# XP_020938399.1 (NADH dehydrogenase) in Sus scrofa

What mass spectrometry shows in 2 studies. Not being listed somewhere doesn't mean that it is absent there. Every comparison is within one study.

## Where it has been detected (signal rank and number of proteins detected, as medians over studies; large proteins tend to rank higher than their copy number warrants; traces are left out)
- heart [#400 of 1300 (2 studies, 320 to 470)]
- skeletal muscle (thigh) [#620 of 1700 (1 study)]
- skeletal muscle (upper arm) [#600 of 1600 (1 study)]
- skeletal muscle [#700 of 1800 (2 studies, 620 to 770)]
- biceps femoris muscle [#510 of 910 (1 study)]
- triceps brachii muscle [#590 of 950 (1 study)]

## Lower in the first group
- DMD exon 52 deletion vs wild type, younger than 1 week, in skeletal muscle of domestic pigs: 1.8× (n=4)